Agrn (Agrin) in Mus musculus

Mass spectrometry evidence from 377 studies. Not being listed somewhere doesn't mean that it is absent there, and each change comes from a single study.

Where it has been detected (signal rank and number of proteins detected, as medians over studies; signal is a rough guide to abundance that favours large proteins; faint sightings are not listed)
cerebral microvessels [no. 76 of 2300 (1 study)]
kidney glomerulus [no. 160 of 8800 (1 study)]
amniotic fluid [no. 69 of 530 (1 study)]
glomerulus [no. 280 of 6100 (5 studies, 100 to 510)]
small mesenteric artery [no. 150 of 1100 (1 study)]
lung tumor [no. 380 of 5500 (1 study)]
glomeruli [no. 510 of 9700 (1 study)]
middle cerebral artery [no. 230 of 1100 (1 study)]
lung fibroblasts [no. 610 of 7100 (1 study)]
cerebrospinal fluid [no. 290 of 1500 (6 studies, 250 to 310)]
EpH4 cells [no. 340 of 1800 (1 study)]
thoracic aorta [no. 780 of 7900 (1 study)]
podocytes [no. 690 of 5500 (2 studies, 540 to 840)]
aortic root [no. 460 of 2400 (1 study)]
peripheral nerve [no. 530 of 2900 (1 study)]
thalamus [no. 920 of 8800 (1 study)]
somites [no. 1100 of 7500 (1 study)]
embryo head [no. 1100 of 7400 (1 study)]
cardiac outflow tract [no. 1000 of 6200 (1 study)]
anterior presomitic mesoderm [no. 1200 of 7500 (1 study)]
mesangial cells [no. 800 of 3500 (1 study)]
posterior presomitic mesoderm [no. 1200 of 7400 (1 study)]
lung [no. 1000 of 5000 (21 studies, middle half 400 to 1400)]
muscle [no. 900 of 3500 (1 study)]
glomerular endothelial cells [no. 1000 of 4000 (1 study)]
head [no. 1300 of 5800 (1 study)]
kidney [no. 1300 of 5700 (21 studies, middle half 760 to 1500)]
hepatoma cells [no. 1500 of 8600 (1 study)]
aorta [no. 1100 of 4000 (4 studies, 720 to 2200)]
cortical cultures [no. 590 of 1100 (1 study)]
ovary [no. 1500 of 6900 (2 studies, 1000 to 2000)]
primary neurons [no. 1700 of 9200 (1 study)]
cardiomyocytes [no. 1400 of 5500 (1 study)]
submandibular gland [no. 1100 of 3900 (1 study)]
frontal cortex [no. 1400 of 5400 (2 studies, 1200 to 1500)]
superior mesenteric artery [no. 960 of 2400 (1 study)]
kidney cortex [no. 800 of 1700 (1 study)]
sciatic nerve [no. 1500 of 5500 (6 studies, 200 to 2800)]
jejunum [no. 1500 of 5400 (3 studies, 1200 to 2800)]
iKras PDAC cells [no. 1400 of 5100 (1 study)]
neural retina [no. 1600 of 6200 (2 studies, 1500 to 1700)]
skin [no. 1500 of 5400 (2 studies, 880 to 2100)]
embryo [no. 1600 of 5700 (1 study)]
ML-1 cells [no. 1800 of 7000 (1 study)]
cerebral cortex [no. 1600 of 5600 (12 studies, middle half 1300 to 2000)]
neural stem cells [no. 1700 of 6500 (2 studies, 640 to 2800)]
circle of Willis [no. 1400 of 4000 (1 study)]
neocortex [no. 1600 of 5100 (1 study)]
diaphragm [no. 1700 of 6100 (1 study)]
back skin dermis [no. 1000 of 1900 (1 study)]
heart [no. 1500 of 4100 (25 studies, middle half 1000 to 1900)]
right atrium [no. 1800 of 5500 (2 studies, 1500 to 2000)]
sublingual gland [no. 1500 of 3900 (1 study)]
hypothalamus [no. 2000 of 6300 (5 studies, 1200 to 3400)]
stomach [no. 2300 of 7700 (3 studies, 2200 to 2500)]
cecum [no. 1700 of 4200 (1 study)]
CGR8 cells [no. 2000 of 6000 (1 study)]
prefrontal cortex [no. 2000 of 5600 (4 studies, 1400 to 2700)]
ileum [no. 2000 of 6100 (1 study)]
intestine [no. 2000 of 6000 (4 studies, 1200 to 3500)]
brain [no. 2000 of 5800 (32 studies, middle half 1500 to 2400)]
heart left ventricle [no. 1800 of 4600 (4 studies, 580 to 2300)]
right ventricle [no. 1900 of 4900 (3 studies, 1800 to 2300)]
left ventricle [no. 1900 of 4800 (5 studies, 1100 to 2300)]
hippocampus [no. 1900 of 4800 (26 studies, middle half 1600 to 2500)]
pancreas [no. 2400 of 7400 (2 studies, 990 to 3800)]
MH22a cells [no. 2200 of 6300 (1 study)]
mIMCD-3 cells [no. 2000 of 5100 (2 studies, 1900 to 2100)]
left atrium [no. 2000 of 5300 (2 studies, 2000 to 2100)]
cerebellum [no. 2200 of 5700 (8 studies, middle half 1700 to 2700)]
large intestine [no. 2400 of 7300 (1 study)]
LM3 cells [no. 2200 of 5800 (1 study)]
pancreatic cancer organoids [no. 2100 of 5100 (1 study)]
mammary xenograft tumor (Homo sapiens with Mus musculus) [no. 2600 of 8100 (1 study)]
colon [no. 2000 of 4800 (7 studies, 670 to 5900)]
renal proximal tubule cells [no. 1300 of 2000 (1 study)]
cortical neurons [no. 2100 of 4900 (7 studies, 650 to 4400)]
gonadal adipose tissue [no. 2500 of 6400 (1 study)]
proximal colon [no. 2400 of 5900 (1 study)]
dentate gyrus [no. 2000 of 3800 (2 studies, 1400 to 2600)]
NCU10K cells [no. 1900 of 3600 (1 study)]
thymus [no. 2800 of 7900 (2 studies, 2800 to 2900)]
brown adipose tissue [no. 2200 of 4700 (8 studies, middle half 1600 to 2700)]
striatum [no. 2400 of 5700 (7 studies, 1100 to 3900)]
forepaw [no. 1900 of 3500 (1 study)]
dorsal root ganglion [no. 2900 of 7900 (3 studies, 2500 to 3300)]
retina [no. 2200 of 4600 (8 studies, middle half 1300 to 2900)]
epididymal white adipose tissue [no. 2700 of 6200 (3 studies, 2100 to 3100)]
nucleus pulposus [no. 2200 of 4300 (1 study)]
embryonic stem cells [no. 2600 of 6100 (13 studies, middle half 2200 to 3700)]
small intestine [no. 2700 of 6000 (2 studies, 2200 to 3100)]
cortical neurons (Mus musculus with West Nile virus) [no. 2400 of 4800 (1 study)]
embryonic cerebral cortex [no. 2700 of 6200 (2 studies, 2000 to 3500)]
back skin [no. 2100 of 3600 (1 study)]
cortical GFP-negative cells [no. 2500 of 4700 (1 study)]
skeletal muscle [no. 2900 of 6500 (3 studies, 2000 to 5000)]
pancreatic cancer cells [no. 3100 of 7100 (1 study)]
ventral tegmental area [no. 2100 of 3200 (1 study)]
paw skin [no. 3000 of 6900 (2 studies, 3000 to 3100)]
midbrain [no. 2600 of 5100 (1 study)]
adipose tissue [no. 3000 of 6500 (1 study)]
cortico-hippocampal neurons [no. 2300 of 3800 (1 study)]
hippocampal graft (Homo sapiens with Mus musculus) [no. 3300 of 7600 (1 study)]
MEF cells [no. 2700 of 5100 (1 study)]
distal colon [no. 3000 of 6000 (1 study)]
neuroblastoma tumor [no. 3500 of 8200 (2 studies)]
kidney medullary cells [no. 2500 of 4200 (1 study)]
cultured hippocampal neurons [no. 2600 of 4400 (1 study)]
blood myeloid cells [no. 3100 of 6000 (1 study)]
testis [no. 3500 of 7800 (4 studies, 1800 to 4100)]
colon epithelial cells [no. 3100 of 6200 (2 studies, 2200 to 4100)]
cortex [no. 2600 of 4200 (1 study)]
quadriceps muscle [no. 2700 of 4700 (2 studies, 1800 to 3700)]
hippocampal neurons [no. 3500 of 7300 (2 studies, 2500 to 4500)]
KP-1 cells [no. 2400 of 3600 (1 study)]
E0771 cells [no. 3200 of 6000 (1 study)]
soleus muscle [no. 2900 of 4800 (3 studies, 2300 to 3200)]
colon (Mus musculus with Citrobacter rodentium) [no. 2900 of 4700 (1 study)]
spleen [no. 3700 of 7400 (6 studies, 3300 to 5600)]
liver [no. 3300 of 5700 (31 studies, middle half 2600 to 3700)]
spinal cord neural stem cells [no. 3200 of 5400 (1 study)]
kidney tubules [no. 3400 of 6100 (2 studies, 2600 to 4200)]
subcutaneous white adipose tissue [no. 3700 of 7100 (2 studies, 3400 to 4000)]
embryonic fibroblasts [no. 3600 of 6400 (5 studies, 1200 to 5300)]
astrocytes [no. 3600 of 6200 (1 study)]
visceral adipose tissue [no. 3800 of 6300 (2 studies, 2200 to 5400)]
mini-oocytes [no. 3700 of 6000 (1 study)]
spinal cord stem cell cultures [no. 3400 of 4900 (1 study)]
brain endothelial cells [no. 3600 of 5500 (1 study)]
nucleus accumbens [no. 3700 of 5400 (1 study)]
subcutaneous adipose tissue [no. 4000 of 6200 (2 studies, 2300 to 5700)]
pluripotent stem cells [no. 4400 of 7000 (1 study)]
intestinal epithelial cells [no. 4800 of 7300 (1 study)]
forebrain [no. 5200 of 7600 (1 study)]
Hepa 1-6 cells [no. 5300 of 7800 (1 study)]

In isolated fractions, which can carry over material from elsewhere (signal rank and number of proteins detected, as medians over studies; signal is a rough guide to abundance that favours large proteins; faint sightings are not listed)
8661 pancreatic cancer cells, culture medium [no. 23 of 2600 (1 study)]
reprogrammed hepatocytes, culture medium [no. 24 of 1700 (1 study)]
MC3T3-E1 osteoblasts, extracellular vesicles [no. 19 of 650 (1 study)]
9091 pancreatic cancer cells, culture medium [no. 85 of 2700 (1 study)]
pancreatic cancer cells, culture medium [no. 91 of 2800 (1 study)]
lung, nuclear extract [no. 180 of 7400 (1 study)]
pancreatic ductal adenocarcinoma cells, integrin adhesion complexes [no. 51 of 420 (1 study)]
kidney, nuclear extract [no. 270 of 7200 (1 study)]
cortical cultures, culture medium (Mus musculus with Human alphaherpesvirus 1) [no. 190 of 2600 (1 study)]
SCLC cells, extracellular vesicles [no. 190 of 2300 (1 study)]
cortical cultures, culture medium [no. 200 of 2500 (1 study)]
spinal cord, insoluble fraction [no. 290 of 3800 (1 study)]
primary neurons, culture medium [no. 100 of 470 (1 study)]
Melan-a cells, culture medium [no. 150 of 850 (1 study)]
pancreatic cancer cell lines, culture medium [no. 130 of 650 (1 study)]
prostate dorsolateral lobe, extracellular matrix [no. 180 of 1200 (1 study)]
Tm1 cells, culture medium [no. 180 of 940 (1 study)]
3T3-J2 fibroblasts, culture medium [no. 200 of 1100 (1 study)]
RAW264.7 osteoclast-like cells, extracellular vesicles [no. 160 of 610 (1 study)]
Engelbreth-Holm-Swarm sarcoma, extracellular matrix [no. 270 of 1600 (1 study)]
brain endothelial cells, extracellular vesicles [no. 470 of 4900 (1 study)]
astrocytes, culture medium [no. 440 of 3400 (1 study)]
Renca cells, extracellular vesicles [no. 230 of 840 (1 study)]
RAW264.7 cells, exosomes [no. 230 of 790 (1 study)]
lung, integral membranes [no. 420 of 2200 (1 study)]
cancer-associated fibroblasts, culture medium [no. 560 of 3400 (1 study)]
brain and spinal cord, myelin [no. 700 of 4400 (1 study)]
embryonic stem cells, mitotic chromosomes [no. 610 of 3100 (1 study)]
MC38 cells, culture medium [no. 460 of 1800 (1 study)]
lung, extracellular vesicles [no. 580 of 2600 (1 study)]
heart left ventricle, soluble fraction [no. 880 of 5500 (1 study)]
heart, membranes [no. 840 of 4900 (1 study)]
liver, extracellular matrix [no. 670 of 2800 (1 study)]
heart, decellularized extracellular matrix [no. 650 of 2600 (1 study)]
iKras PDAC cells, RNA-bound proteins (OOPS interface) [no. 600 of 2200 (1 study)]
early differentiated embryonic stem cells, chromatin [no. 960 of 4200 (1 study)]
cerebral cortex, synaptoneurosomes [no. 1500 of 8600 (1 study)]
pancreas, soluble fraction [no. 1100 of 4000 (1 study)]
mesothelial cells, membranes [no. 1400 of 6000 (1 study)]

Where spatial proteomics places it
endoplasmic reticulum (UniProt gives synapse and cell membrane) [cortical neurons]

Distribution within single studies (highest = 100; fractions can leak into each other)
kidney 100, brain 38, liver 21
kidney 100, brain 67, liver 41
kidney 100, heart 94, lung 94, brain 64, down to bone marrow 18
sciatic nerve 100, dorsal root ganglion 66, dorsal spinal cord 52, paw skin 44
fractions of neural stem cells: nucleus 100, whole 46, cytosol 36
fractions of 4T1 cells: small extracellular vesicles 100, motile vesicles 65, 2800 g pellet 17, blebbisomes 12, down to large extracellular vesicles 9

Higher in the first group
conditioned medium of lethally irradiated mouse 3T3-J2 fibroblast feeder cells; low-quality vs standard-quality feeder layer, medium at 6 h: 2-fold (n=3)
conditioned medium of lethally irradiated mouse 3T3-J2 fibroblast feeder cells; low-quality vs standard-quality feeder layer, medium at 16 h: 2.7-fold (n=3)
splenic CD23+ B cells from mice, purified and stimulated in vitro; TLR9 ligand added vs none, in wild-type B cells stimulated with anti-IgM and anti-CD40: 5.8-fold (n=4)
splenic CD23+ B cells from mice, purified and stimulated in vitro; TLR9 ligand added vs none, in Rock1 knockout B cells stimulated with anti-IgM and anti-CD40: 5.2-fold (n=4)
cytoplasmic fraction of bone marrow cells from INR leukemic mice co-cultured with bone marrow endothelial cells; Compound 27 Elovl1 inhibitor (5 days) vs vehicle: 2.5-fold (n=3)
membrane fraction of bone marrow cells from INR leukemic mice co-cultured with bone marrow endothelial cells; Compound 27 Elovl1 inhibitor (7 days) vs vehicle: 1.6-fold (n=3)
distal colon of mice; treated vs untreated: 1.9-fold (n=8)
mouse embryonic fibroblasts and early iPSC colonies during reprogramming with Yamanaka factors; CYLD-deficient vs wild-type, day 3 of reprogramming: 2.5-fold (n=3)
mouse embryonic fibroblasts and early iPSC colonies during reprogramming with Yamanaka factors; CYLD-deficient vs wild-type, day 4 of reprogramming: 3.6-fold (n=3)
mouse embryonic fibroblasts and early iPSC colonies during reprogramming with Yamanaka factors; day 3 vs day 0 of reprogramming, CYLD-deficient: 1.6-fold (n=3)
mouse E14Tg2a embryonic stem cells; 2iL to serum/LIF for 7 days vs 2iL: quantified only in SL day 7 (n=3)
chromatin purified by SPACE from 46C mouse embryonic stem cells; 2i + LIF medium vs serum + LIF medium: 3.9-fold (n=2)
mouse E14 embryonic stem cells; mTOR inhibitor (48 h) vs untreated: 2.4-fold (n=3)
mouse embryonic stem cell-derived gastruloids; 120 h vs 0 h: 2.8-fold (n=3)
conditioned medium (secretome) of cultured wild-type mouse hepatocytes; TGFB1 vs untreated, in wild-type hepatocytes: 3.2-fold (n=4)
kidney of adult mice; unilateral ureteral obstruction vs sham operation: 2.7-fold (n=5)
Slc33a1 knockout KPK mouse lung cancer cells; Slc33a1 knockout with empty vector vs Slc33a1 cDNA add-back: 1.5-fold (n=3)
liver of male C57BL/6 mice; CCl4 vs olive oil control: 1.3-fold (n=3)
liver of LAP-tTA/tetO-MYC mice; MYC-driven hepatocellular carcinoma (MYC on) vs normal liver (MYC off): 4.3-fold (n=9)
livers of adult female mice after 24 h fasting; hepatocyte Tsc1 knockout vs wild type: 1.3-fold (n=4)
liver of mice; advanced NASH (fibrotic) vs normal: 2.1-fold (n=8)
cytoplasmic fraction of livers from 3-month-old C57BL/6 mice; hepatocyte-specific Atg7 knockout vs control: 3.5-fold
cytoplasmic fraction of livers from 3-month-old C57BL/6 mice; hepatocyte Atg7 knockout with p62 S351A vs control: 5.2-fold
retina of dark-reared C57BL/6J mice at about postnatal day 37; rd10 retinal degeneration vs wild type, both dark-reared: 2.7-fold (n=4)
retinas of young adult C57BL/6J mice raised in the dark until P28 then in cyclic light; rd10 retinal degeneration vs wild type: 1.6-fold (n=6)
right ventricle of adult mice; high-fat diet, L-NAME and chronic hypoxia vs standard chow diet: 1.5-fold (n=4)
sorted male germ cells from mouse testis; zygotene vs leptotene spermatocytes: 6.8-fold (n=3)
sorted male germ cells from mouse testis; early pachytene vs zygotene spermatocytes: 2.9-fold (n=3)
testis of six-week-old male C57 mice; NHWD870 (4 mg/kg, 3 weeks) vs untreated: 1.7-fold (n=3)
24 h urine collections from adult LRP2(fl/fl);apoE-Cre mice; proximal tubule megalin deletion vs Cre-negative control, before cardiac arrest and CPR: 22-fold (n=2)

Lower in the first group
amniotic fluid of mouse fetuses; day 15 vs day 13: 1.6-fold (n=3)
amniotic fluid of mouse fetuses; day 17 vs day 11: 3.1-fold (n=3)
small extracellular vesicles from mouse brain endothelial cells; 1 µM angiotensin II vs control: 1.5-fold (n=3)
cecum of adult female C57BL/6J mice; germ-free vs conventional microbiota: 1.9-fold (n=7)
decellularized extracellular matrix of colon from mice; DSS colitis day 80 vs healthy: 2-fold (n=5)
female 1.8 XX mouse embryonic stem cells; XO vs XX wild type: 1.6-fold (n=6)
female 1.8 XX mouse embryonic stem cells; Klhl13 and Dusp9 heterozygous deletion vs XX wild type: 1.6-fold (n=6)
mouse CCE embryonic stem cells; Lsd1 knockout vs wild type: 1.3-fold (n=4)
epididymal visceral white adipose tissue of mice; 4 weeks high-fat diet then 4 weeks chow vs 8 weeks regular chow: 7.7-fold (n=5)
mouse EPP2 pancreatic cancer cells with doxycycline-induced Cas9; Ctu1 knockout vs control, both with 50 nM rapamycin: 1.8-fold (n=5)
mouse EPP2 pancreatic cancer cells with doxycycline-induced Cas9; 50 nM rapamycin (40 h) vs DMSO in Ctu1 knockout cells: 1.8-fold (n=5)
mouse embryonic stem cell-derived gastruloids; 48 h vs 0 h: quantified only in 0 h (n=3)
mouse embryonic stem cell-derived gastruloids; 72 h vs 0 h: quantified only in 0 h (n=3)
kidney of C57BL/6J mice; 4 weeks vs 1 week of age: 1.9-fold (n=10)
mouse kidney medullary (KM) cells; ethanol vs untreated, in wild-type cells: 2.2-fold (n=3)
mouse kidney medullary (KM) cells; ethanol vs untreated, in Bbs4 knockout cells: 4.3-fold (n=3)
neocortex lysate of CD-1 mice; E15.5 vs E14: 1.8-fold (n=3)
conditioned medium of cultured pancreatic cancer cells derived from KPCP mouse tumors; BB94 vs DMSO: 2.3-fold (n=3)
primary hepatocytes isolated from liver of adult male C57BL/6NTac mice and 2D-cultured vs liver of adult male C57BL/6NTac mice; 24 h 2D culture of primary hepatocytes vs whole liver: quantified only in Liver (n=8)
back skin of adult mice; imiquimod with vehicle gel vs vehicle gel only: 2.3-fold (n=6)

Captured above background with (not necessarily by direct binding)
cerebellum homogenates of 5-week-old mice; photosensitizer compound 2 vs control compound: 17-fold (n=3)
biotin-labeled proteins enriched from mouse cerebellum after in vivo photo-proximity labeling with GRID2 nanobody Nb381-DBF and labeling reagent 3 (Hyd-PEG4-dBt); light irradiation (100 mA) vs no light: 2-fold (n=2)
biotin-labeled proteins enriched from mouse cerebellum after in vivo photo-proximity labeling with labeling reagent 2; Nb381-DBF (GRID2-targeted) vs MBF-COOH photosensitizer: 2.7-fold (n=2)
TurboID streptavidin pull-downs from mouse embryonic fibroblast cells; TurboID pull-down vs general negative control: 2.5-fold (n=5)
streptavidin pull-downs of biotinylated proteins from mouse im-PSC-C2 pancreatic fibroblasts; BirA*-α-parvin proximity labelling vs BirA* control: quantified only in α-Parvin bait (n=3)

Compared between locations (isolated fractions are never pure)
extracellular vesicles from mouse 4T1 breast cancer cells; MoVes vs large EVs: 5.9-fold higher (n=3)
Mus musculus; brain capillary fraction vs whole brain lysate: 12-fold higher (n=4)
Mus musculus; GFP-positive interneurons vs GFP-negative cells, both sham: 1.7-fold lower (n=6)
Mus musculus; kidney vs brain: 2.6-fold higher (n=2)
Mus musculus; kidney vs brain: 1.5-fold higher (n=2)
Mus musculus nuclear extract; kidney vs liver, ZT4: 40-fold higher (n=3)
Mus musculus nuclear extract; kidney vs liver, ZT7: 41-fold higher (n=3)
Mus musculus nuclear extract; kidney vs liver, ZT10: 6.5-fold higher (n=3)
Mus musculus; liver vs brain: 1.8-fold lower (n=2)
Mus musculus; liver vs brain: 1.7-fold lower (n=2)
Mus musculus membranes; lung vs liver: 39-fold higher (n=3)
Mus musculus nuclear extract; lung vs liver, ZT7: 67-fold higher (n=3)
Mus musculus nuclear extract; lung vs liver, ZT10: 52-fold higher (n=3)
mouse neural stem cells; nucleus vs whole cell input: 2.2-fold higher (n=4)
mouse neural stem cells; nucleus vs cytosol: 2.7-fold higher (n=4)
Mus musculus; epithelial cell-enriched fraction vs whole jejunum tissue: 2.3-fold lower (n=9)

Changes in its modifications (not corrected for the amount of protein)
S571 phosphorylation (A2ASQ1): quiescent primary lung fibroblasts from mice, grown to confluence in culture; 450 mOsm/l medium vs 350 mOsm/l control, both at 37 °C: 1.7-fold higher (n=2)
S925 O-GalNAc glycosylation (A2ASQ1): submandibular gland of six-month-old female mice; Galnt3 knockout vs wild type: 1.8-fold higher (n=2)
S925 O-GalNAc glycosylation (A2ASQ1): submandibular gland of six-month-old male mice; Galnt3 knockout vs wild type: 2.2-fold higher (n=2)
S931 O-GalNAc glycosylation (A2ASQ1): submandibular gland of six-month-old female mice; Galnt3 knockout vs wild type: 1.9-fold higher (n=2)
S931 O-GalNAc glycosylation (A2ASQ1): submandibular gland of six-month-old male mice; Galnt3 knockout vs wild type: 4.1-fold higher (n=2)
S935 O-GalNAc glycosylation (A2ASQ1): submandibular gland of six-month-old female mice; Galnt3 knockout vs wild type: 1.6-fold higher (n=2)
S935 O-GalNAc glycosylation (A2ASQ1): submandibular gland of six-month-old male mice; Galnt3 knockout vs wild type: 1.9-fold higher (n=2)
T1139 O-GalNAc glycosylation (A2ASQ1): submandibular gland of six-month-old female mice; Galnt3 knockout vs wild type: 2.2-fold higher (n=2)
T1139 O-GalNAc glycosylation (A2ASQ1): submandibular gland of six-month-old male mice; Galnt3 knockout vs wild type: 3.1-fold higher (n=2)
T57 O-GalNAc glycosylation (A2ASQ1): submandibular gland of six-month-old female mice; Galnt3 knockout vs wild type: 1.3-fold higher (n=2)
T875 O-GalNAc glycosylation (A2ASQ1): submandibular gland of six-month-old female mice; Galnt3 knockout vs wild type: 34-fold higher (n=2)
T875 O-GalNAc glycosylation (A2ASQ1): submandibular gland of six-month-old male mice; Galnt3 knockout vs wild type: 17-fold higher (n=2)
T926 O-GalNAc glycosylation (A2ASQ1): submandibular gland of six-month-old female mice; Galnt3 knockout vs wild type: 2.1-fold higher (n=2)
T926 O-GalNAc glycosylation (A2ASQ1): submandibular gland of six-month-old male mice; Galnt3 knockout vs wild type: 2.1-fold higher (n=2)
T929 O-GalNAc glycosylation (A2ASQ1): submandibular gland of six-month-old female mice; Galnt3 knockout vs wild type: 9.5-fold lower (n=2)
T929 O-GalNAc glycosylation (A2ASQ1): submandibular gland of six-month-old male mice; Galnt3 knockout vs wild type: 14-fold lower (n=2)